At4g13350 (NIG), Arabidopsis thaliana

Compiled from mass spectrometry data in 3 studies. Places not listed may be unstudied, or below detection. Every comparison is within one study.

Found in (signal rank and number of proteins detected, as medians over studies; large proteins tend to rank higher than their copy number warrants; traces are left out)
- leaf: #2400 of 3700 (1 study)
- seed: #3600 of 7800 (1 study)

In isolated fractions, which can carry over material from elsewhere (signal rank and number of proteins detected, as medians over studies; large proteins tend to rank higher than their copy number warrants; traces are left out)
- seed, monosomes: #1400 of 5900 (1 study)